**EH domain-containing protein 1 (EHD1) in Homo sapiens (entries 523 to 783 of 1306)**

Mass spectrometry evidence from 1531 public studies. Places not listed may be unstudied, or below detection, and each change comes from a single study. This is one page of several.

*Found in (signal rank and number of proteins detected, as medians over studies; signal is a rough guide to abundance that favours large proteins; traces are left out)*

- carotid atherosclerotic plaque: no. 840 of 3000 (2 studies, 350 to 1300)
- RCC4 cells: no. 1200 of 6300 (1 study)
- ovarian carcinoma: no. 1000 of 4400 (1 study)
- colorectal tumor: no. 970 of 4000 (5 studies, 670 to 2200)
- iPSC-derived endothelial cells: no. 1300 of 6700 (1 study)
- MCF-7 cells: no. 1100 of 4800 (28 studies, middle half 740 to 1400)
- monocyte-derived mature dendritic cells (Homo sapiens with Human alphaherpesvirus 2): no. 960 of 3900 (1 study)
- pancreatic tumor epithelium: no. 870 of 3200 (1 study)
- BT-549 cells: no. 1200 of 5900 (4 studies, 250 to 1300)
- LOUCY cells: no. 930 of 3600 (1 study)
- HEL cells: no. 1100 of 5500 (1 study)
- VL-17A cells: no. 1200 of 6100 (1 study)
- temporal artery: no. 1000 of 4200 (1 study)
- maternal-fetal contact region: no. 540 of 1200 (1 study)
- SU-DIPGXIII cells: no. 790 of 2600 (1 study)
- Ishikawa cells: no. 1100 of 5400 (2 studies, 1000 to 1300)
- OVSAHO cells: no. 1100 of 5000 (1 study)
- RT-112 cells: no. 790 of 2600 (2 studies, 760 to 820)
- AML blasts: no. 1200 of 5800 (2 studies, 680 to 1700)
- saliva: no. 430 of 760 (4 studies, 280 to 760)
- monocyte-derived mature dendritic cells (Homo sapiens with Human alphaherpesvirus 1): no. 980 of 3900 (1 study)
- endometrium: no. 990 of 4000 (1 study)
- adipose tissue mast cells: no. 860 of 3000 (1 study)
- cardiac organoids: no. 1100 of 5000 (2 studies)
- ML-2 cells: no. 1200 of 5800 (1 study)
- cerebral organoids: no. 1200 of 6100 (7 studies, 640 to 3400)
- HepAD38 cells: no. 1000 of 4400 (1 study)
- MV4-11 cells: no. 1300 of 6300 (6 studies, 960 to 1500)
- placenta: no. 630 of 1600 (3 studies, 590 to 630)
- cholangiocytes: no. 1400 of 7500 (1 study)
- pheochromocytoma cells: no. 960 of 3600 (1 study)
- SK-MEL-147 cells: no. 1400 of 8000 (1 study)
- PL-21 cells: no. 1200 of 5700 (1 study)
- pericytes (Homo sapiens with Severe acute respiratory syndrome coronavirus 2): no. 1300 of 6500 (1 study)
- Calu-3 cells: no. 1400 of 7400 (2 studies, 1200 to 1600)
- SF188 cells: no. 850 of 2800 (1 study)
- intrahepatic cholangiocarcinoma cell lines: no. 840 of 2700 (1 study)
- NB1 cells: no. 1500 of 8300 (2 studies, 1200 to 1700)
- P12-ICHIKAWA cells: no. 940 of 3300 (1 study)
- pericytes (Homo sapiens with Human immunodeficiency virus 1 with Severe acute respiratory syndrome coronavirus 2): no. 1300 of 6500 (1 study)
- HMy2.C1R cells: no. 1400 of 7700 (1 study)
- Mast97 cells: no. 1500 of 8700 (1 study)
- PEER cells: no. 950 of 3400 (1 study)
- soleus muscle: no. 1100 of 4700 (2 studies, 710 to 1500)
- mobilized peripheral blood CD34+ cells: no. 1500 of 8300 (1 study)
- SW1463 cells: no. 1500 of 8600 (1 study)
- colorectal cancer organoids: no. 1300 of 6200 (3 studies, 530 to 1500)
- RPMI-8226 cells: no. 1200 of 4900 (3 studies, 1100 to 1600)
- SH-SY5Y cells: no. 1400 of 7500 (12 studies, middle half 1200 to 1700)
- RD cells: no. 1500 of 7700 (2 studies, 1000 to 1900)
- 451Lu cells: no. 1000 of 4000 (1 study)
- epithelium overlying fibroblastic foci: no. 830 of 2500 (1 study)
- 786-O cells: no. 720 of 1900 (2 studies, 520 to 920)
- esophagus: no. 970 of 3400 (5 studies, 650 to 1200)
- alveolar type 2 epithelial cells: no. 840 of 2600 (1 study)
- dermis: no. 830 of 2500 (2 studies, 710 to 950)
- liver spheroids: no. 1300 of 5900 (1 study)
- KYSE-270 cells: no. 1500 of 8300 (1 study)
- CCRF-CEM cells: no. 1000 of 3600 (1 study)
- stem cell-derived cerebral organoids: no. 1200 of 5600 (1 study)
- trigeminal ganglion: no. 800 of 2300 (1 study)
- 3D bone model: no. 970 of 3300 (1 study)
- MAST109 cells: no. 1600 of 8700 (1 study)
- DLD-1 cells: no. 1100 of 4200 (8 studies, middle half 990 to 1300)
- cartilage chondrocytes: no. 940 of 3100 (1 study)
- MCF10A cells: no. 1100 of 4500 (10 studies, middle half 720 to 1400)
- 2102Ep cells: no. 960 of 3200 (1 study)
- prostate cancer organoids: no. 1400 of 7100 (1 study)
- bronchoalveolar lavage fluid (Homo sapiens with Severe acute respiratory syndrome coronavirus 2): no. 460 of 720 (1 study)
- ALL-SIL cells: no. 970 of 3300 (1 study)
- frontal cortex: no. 1100 of 3900 (4 studies, 820 to 1800)
- SIG-M5 cells: no. 1300 of 5800 (1 study)
- U937 cells: no. 1200 of 5400 (6 studies, 770 to 1800)
- H4 cells: no. 1200 of 5100 (1 study)
- PEO1 cells: no. 1400 of 6300 (1 study)
- skin: no. 850 of 2400 (12 studies, middle half 560 to 1000)
- bone marrow leukemic blasts: no. 800 of 2200 (1 study)
- endometrial organoids: no. 560 of 1100 (1 study)
- SK-N-SH cells (Homo sapiens with West Nile virus): no. 980 of 3200 (1 study)
- monocyte-derived macrophages: no. 1100 of 3900 (10 studies, middle half 720 to 1300)
- urine: no. 770 of 2000 (5 studies, 370 to 1500)
- granulosa cells: no. 1100 of 4000 (4 studies, 860 to 1400)
- SK-N-SH cells (Homo sapiens with Japanese encephalitis virus): no. 990 of 3200 (1 study)
- lymphoma cell lines: no. 1700 of 9100 (1 study)
- H460 cells: no. 1200 of 4800 (2 studies, 990 to 1400)
- GSC456 glioblastoma stem cells: no. 1500 of 7000 (1 study)
- patient-derived tumoroids: no. 1400 of 6600 (1 study)
- MOLM-13 cells: no. 1200 of 4800 (4 studies, 760 to 1500)
- LS174T cells: no. 1200 of 4700 (2 studies, 1100 to 1300)
- Huh7 cells (Homo sapiens with SARS coronavirus): no. 1400 of 6500 (1 study)
- hepatocyte-like cells: no. 1000 of 3300 (1 study)
- MDA-MB-435 cells: no. 800 of 2000 (1 study)
- head and neck squamous cell carcinoma tumor: no. 1700 of 9200 (1 study)
- high-grade glioma: no. 1200 of 4600 (1 study)
- intermediate monocytes: no. 1100 of 4100 (1 study)
- AC16 cells (Homo sapiens with Severe acute respiratory syndrome coronavirus 2): no. 1200 of 4400 (1 study)
- tear fluid: no. 990 of 3100 (4 studies, 780 to 1600)
- heart: no. 1100 of 3500 (4 studies, 660 to 1100)
- dentate gyrus: no. 1300 of 4900 (1 study)
- amniotic fluid cells: no. 750 of 1800 (3 studies, 330 to 1400)
- UPMD2 cells: no. 1000 of 3200 (1 study)
- U251 cells: no. 1300 of 5400 (3 studies, 480 to 1400)
- germinal vesicle oocytes: no. 1400 of 6000 (1 study)
- H4 neuroglioma cells: no. 1100 of 3500 (1 study)
- embryonic stem cells: no. 1600 of 8000 (4 studies, 1200 to 1900)
- red blood cells: no. 510 of 800 (4 studies, 270 to 590)
- surgical drain fluid: no. 750 of 1700 (1 study)
- monocyte-derived dendritic cells: no. 840 of 2100 (1 study)
- OCI-AML5 cells: no. 1400 of 5900 (1 study)
- myocardium: no. 980 of 2800 (1 study)
- MM.1S cells: no. 1400 of 5400 (7 studies, 530 to 2000)
- vertebral bone marrow: no. 510 of 760 (1 study)
- HAP1 cells: no. 1600 of 7100 (10 studies, middle half 1300 to 2300)
- urothelial cells (Homo sapiens with BK polyomavirus): no. 1600 of 7500 (1 study)
- QH cells: no. 1100 of 3500 (1 study)
- 92-1 cells: no. 1000 of 2900 (1 study)
- 2-cell embryo: no. 1500 of 6100 (1 study)
- lymph node perfusate: no. 720 of 1500 (1 study)
- UPMM3 cells: no. 1100 of 3200 (1 study)
- entorhinal cortex: no. 1300 of 4800 (1 study)
- urothelial tumoroids: no. 1200 of 3800 (1 study)
- Kasumi-1 cells: no. 1300 of 4500 (3 studies, 1200 to 1500)
- CuFi-5 cells: no. 1100 of 3700 (1 study)
- urothelial cells: no. 1600 of 7500 (1 study)
- SK-N-SH cells (Homo sapiens with Severe acute respiratory syndrome coronavirus 2): no. 1300 of 4600 (1 study)
- outer annulus fibrosus: no. 740 of 1500 (1 study)
- MOLT-16 cells: no. 1100 of 3400 (1 study)
- cytotrophoblast progenitor cells: no. 1000 of 2900 (1 study)
- tumor: no. 1500 of 6200 (1 study)
- cortical plate: no. 970 of 2600 (1 study)
- rectal cancer: no. 1200 of 4000 (1 study)
- iPSC-derived retinal pigment epithelium: no. 1700 of 7600 (1 study)
- Huh7 cells: no. 1600 of 7200 (11 studies, middle half 1000 to 2000)
- AML cells: no. 1500 of 5800 (4 studies, 1200 to 1700)
- CA1 region of hippocampus: no. 1400 of 5300 (1 study)
- circulating osteoprogenitor cells: no. 1000 of 2900 (1 study)
- AMO-1 cells: no. 1200 of 3900 (2 studies, 1100 to 1300)
- lymph node: no. 870 of 2000 (1 study)
- articular chondrocytes: no. 1700 of 7200 (1 study)
- HepG2 cells: no. 1500 of 5800 (21 studies, middle half 1200 to 1600)
- MNT-1 cells: no. 1500 of 5800 (2 studies, 1400 to 1500)
- COR-L24 cells: no. 1800 of 8500 (1 study)
- SK-N-SH cells: no. 1100 of 3300 (1 study)
- ocular surface: no. 780 of 1600 (1 study)
- sperm: no. 1300 of 4500 (6 studies, 890 to 2200)
- iPSC-derived midbrain dopaminergic neurons: no. 1600 of 6800 (2 studies)
- white matter: no. 1100 of 3100 (4 studies, 380 to 2100)
- Huh1 cells: no. 1500 of 5900 (2 studies)
- hippocampus: no. 1300 of 4100 (4 studies, 990 to 1600)
- KBM-7 cells: no. 1700 of 7500 (1 study)
- tumor interstitial fluid: no. 940 of 2200 (1 study)
- RS4;11 cells: no. 1500 of 5800 (1 study)
- neural stem cells: no. 1800 of 8400 (2 studies, 1700 to 1900)
- OE19 cells: no. 1100 of 3200 (1 study)
- HSMM-C3 cells: no. 1300 of 4100 (1 study)
- blastocyst: no. 1500 of 5800 (1 study)
- SK-N-BE(2) cells: no. 1600 of 6600 (2 studies, 1200 to 2100)
- Ewing sarcoma cells: no. 1700 of 7300 (1 study)
- skeletal muscle: no. 1000 of 2700 (11 studies, middle half 810 to 1400)
- KCNR cells: no. 1900 of 8700 (1 study)
- UPMM2 cells: no. 1100 of 3000 (1 study)
- liver microtissues: no. 730 of 1300 (1 study)
- muscle-tendon tissue: no. 1100 of 3000 (1 study)
- skin mast cells: no. 1100 of 2900 (1 study)
- fibroblasts (Homo sapiens with Human betaherpesvirus 5): no. 1700 of 6900 (1 study)
- brain: no. 1300 of 3800 (5 studies, 71 to 2000)
- olfactory mucosa: no. 1200 of 3300 (1 study)
- type 2 skeletal muscle fibers: no. 890 of 1900 (1 study)
- brainstem: no. 1300 of 4000 (1 study)
- endometrial stromal cells: no. 730 of 1300 (1 study)
- 293T cells (Homo sapiens with Severe acute respiratory syndrome coronavirus 2): no. 1800 of 7600 (1 study)
- exocrine pancreas: no. 1600 of 5800 (2 studies, 1400 to 1800)
- pancreas: no. 1400 of 4500 (5 studies, 1400 to 1800)
- MEG-01 cells: no. 1800 of 7300 (2 studies, 1100 to 2500)
- Huh7 cells (Homo sapiens with Severe acute respiratory syndrome coronavirus 2): no. 1600 of 5900 (2 studies, 1100 to 2100)
- oocytes: no. 910 of 1900 (1 study)
- type 1 skeletal muscle fibers: no. 910 of 1900 (1 study)
- pancreatic islets: no. 1400 of 4700 (3 studies, 1300 to 1500)
- epidermis: no. 950 of 2100 (4 studies, 480 to 1700)
- tubulointerstitium: no. 760 of 1300 (1 study)
- pancreatic neuroendocrine neoplasm: no. 1800 of 7000 (1 study)
- motor cortex: no. 1200 of 3000 (1 study)
- MD55A3 cells: no. 1900 of 7700 (1 study)
- liver: no. 1500 of 4700 (19 studies, middle half 950 to 1700)
- pancreatic β-like cell spheroids: no. 1000 of 2400 (1 study)
- TT cells: no. 1900 of 8100 (1 study)
- duodenum: no. 730 of 1200 (1 study)
- nasal mucosa: no. 1300 of 4000 (1 study)
- HK-2 cells (Homo sapiens with Severe acute respiratory syndrome coronavirus 2): no. 1400 of 4300 (1 study)
- olfactory bulb: no. 1200 of 3000 (2 studies, 1100 to 1200)
- CHME3 cells: no. 1300 of 3800 (1 study)
- proximal tubular epithelial cells: no. 1700 of 6400 (1 study)
- paraganglioma: no. 1300 of 3500 (1 study)
- iPSC-derived cardioids: no. 1500 of 4600 (1 study)
- gastric tumor stroma: no. 860 of 1500 (1 study)
- QBI-293 cells: no. 1800 of 7000 (1 study)
- hematopoietic stem cells: no. 1300 of 3500 (1 study)
- ventricular zone: no. 1100 of 2600 (1 study)
- RMG-1 cells: no. 1100 of 2500 (1 study)
- N/TERT-1 keratinocytes: no. 1800 of 6900 (1 study)
- THP-1 cells: no. 1500 of 4600 (18 studies, middle half 980 to 1900)
- hepatocyte spheroids: no. 1200 of 3200 (3 studies, 1000 to 1600)
- KM12 cells: no. 1600 of 5500 (2 studies, 1200 to 2100)
- telencephalic organoids: no. 1700 of 5900 (1 study)
- H9 embryonic stem cells: no. 1500 of 4600 (1 study)
- HEK293 Flp-In cells: no. 2000 of 8400 (1 study)
- imBMEP-A cells: no. 1300 of 3500 (1 study)
- IMR-32 cells: no. 1300 of 3200 (1 study)
- C1R cells: no. 1100 of 2200 (1 study)
- iPSC-derived skeletal muscle cells: no. 770 of 1200 (1 study)
- honeycomb cyst airway: no. 1300 of 3500 (1 study)
- urothelial tumor cells: no. 1400 of 3700 (1 study)
- 293T cells: no. 1700 of 5400 (2 studies, 1600 to 1800)
- Flp-In T-REx 293 cells: no. 2100 of 8300 (1 study)
- cerebral cortex: no. 1700 of 5500 (5 studies, 1200 to 1900)
- Purkinje cells: no. 1300 of 3400 (1 study)
- colon organoids: no. 1300 of 3300 (3 studies, 1100 to 1400)
- Expi293F cells: no. 1300 of 3400 (1 study)
- MUTZ-3 cells: no. 1500 of 4200 (1 study)
- HEK293T cells (Homo sapiens with Severe acute respiratory syndrome coronavirus 2): no. 1700 of 5200 (1 study)
- trophectoderm-like cells: no. 2200 of 8600 (1 study)
- OMM2.5 cells: no. 1300 of 3400 (1 study)
- HEK293T cells: no. 1700 of 5500 (40 studies, middle half 1300 to 2200)
- KM12C cells: no. 1900 of 6800 (1 study)
- Flp-In 293 cells: no. 2000 of 7700 (1 study)
- middle temporal gyrus: no. 1300 of 3200 (1 study)
- brain organoids (Homo sapiens with Oropouche virus): no. 1700 of 5200 (1 study)
- teratoma: no. 1400 of 3400 (1 study)
- hESC-derived organoids: no. 2000 of 7200 (1 study)
- perirhinal cortex: no. 1600 of 4900 (1 study)
- carotid artery: no. 1100 of 2200 (1 study)
- right atrial appendage: no. 1500 of 3900 (1 study)
- embryoid bodies: no. 2000 of 7200 (1 study)
- NCH82 cells: no. 1200 of 2600 (1 study)
- melanoma tumor: no. 1200 of 2700 (1 study)
- THP-1 cells (Homo sapiens with Mycobacterium marinum): no. 1300 of 3100 (1 study)
- dorsolateral prefrontal cortex: no. 1300 of 2800 (1 study)
- substantia nigra: no. 1700 of 4800 (3 studies, 800 to 2100)
- induced pluripotent stem cells: no. 2100 of 7700 (15 studies, middle half 1500 to 2400)
- HEK293 cells: no. 1900 of 6000 (36 studies, middle half 1300 to 2300)
- Huh-7 Lunet cells: no. 1200 of 2700 (1 study)
- sensorimotor cortex: no. 1400 of 3200 (1 study)
- esophageal epithelium: no. 1200 of 2500 (1 study)
- MCF7-TR cells: no. 860 of 1300 (1 study)
- pluripotent stem cells: no. 1800 of 5600 (1 study)
- colon cancer cells: no. 1900 of 6100 (1 study)
- mature scar: no. 910 of 1400 (1 study)
- NT2-D1 cells: no. 1700 of 4800 (1 study)
- diffuse intrinsic pontine glioma cells: no. 1300 of 2600 (1 study)
- SK-N-BE(2) cells (Homo sapiens with Human alphaherpesvirus 3): no. 1800 of 5600 (1 study)
- skeletal muscle fibers: no. 1200 of 2400 (5 studies, 930 to 1400)
- kidney organoids: no. 1500 of 3800 (2 studies, 920 to 2200)
- HPB-ALL cells: no. 1400 of 3200 (1 study)
- Hep3B2.1-7 cells: no. 2000 of 6600 (1 study)
- Huh7 cells (Homo sapiens with MERS coronavirus): no. 2100 of 6900 (1 study)
- NCI-H660 cells: no. 2400 of 9500 (1 study)
- choroid plexus organoids: no. 2000 of 6300 (1 study)
- bile duct: no. 1700 of 4600 (1 study)
- prostate cancer cells: no. 2300 of 8400 (2 studies, 2100 to 2500)
- SK-N-BE(2)-C cells: no. 1700 of 4700 (1 study)
- iPSC-derived podocytes: no. 1500 of 3400 (1 study)